**CD44 antigen (CD44) in Sus scrofa**

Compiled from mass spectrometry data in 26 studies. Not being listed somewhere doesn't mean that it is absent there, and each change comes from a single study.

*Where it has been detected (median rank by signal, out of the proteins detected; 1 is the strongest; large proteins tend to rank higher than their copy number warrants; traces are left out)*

blood plasma | #200 of 1000 (1 study)
lung | #360 of 2800 (2 studies, 330 to 380)
lung | #530 of 4200 (2 studies, 340 to 710)
peripheral blood mononuclear cells | #540 of 2800 (1 study)
longissimus dorsi muscle | #770 of 5100 (1 study)
pancreatic ductal organoids | #1200 of 8300 (1 study)
anterior pituitary cells | #1200 of 6400 (1 study)
endometrium | #1100 of 5100 (1 study)
IPEC-J2 cells (Sus scrofa with Salmonella enterica) | #700 of 2100 (1 study)
lung lower lobe | #880 of 3200 (1 study)
airway leukocytes | #840 of 2400 (1 study)
lung upper lobe | #930 of 2900 (1 study)
cerebrospinal fluid | #480 of 740 (1 study)
IPEC-J2 cells | #830 of 2000 (1 study)
pancreas | #1500 of 6500 (2 studies, 650 to 2300)
breast | #890 of 2200 (1 study)
jejunum (Sus scrofa domesticus with Porcine epidemic diarrhea virus) | #690 of 1300 (1 study)
fermented sausage (Sus scrofa with Lactococcus lactis) | #880 of 1900 (1 study)
proximal colon | #1200 of 3500 (1 study)
vocal fold | #1000 of 1600 (1 study)
right atrium | #2000 of 5200 (1 study)
left atrium | #2200 of 5200 (1 study)
cecum | #1900 of 3500 (1 study)
ileum | #2000 of 3300 (1 study)
left ventricle | #2400 of 5000 (1 study)
right ventricle | #2500 of 5000 (1 study)
kidney | #2100 of 3300 (1 study)
duodenum | #2200 of 3500 (1 study)
liver | #2800 of 5600 (1 study)
jejunum | #2200 of 3500 (1 study)
granulosa cells | #2200 of 3100 (1 study)

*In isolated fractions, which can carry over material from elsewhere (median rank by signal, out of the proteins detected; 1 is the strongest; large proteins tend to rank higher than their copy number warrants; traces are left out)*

blood plasma, depleted of abundant proteins | #200 of 1100 (1 study)
gastric parietal cells, tubulovesicles | #510 of 2400 (1 study)

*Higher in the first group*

jejunum of 7-day-old piglets | PEDV infection vs uninfected control | 1.9-fold (n=7)

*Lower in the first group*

longissimus dorsi muscle of large-body Lijiang pigs | 6 months vs 0 months old, large-body Lijiang pigs | 4.1-fold (n=3)
longissimus dorsi muscle of small-body Lijiang pigs | 6 months vs 0 months old, small-body Lijiang pigs | 3-fold (n=3)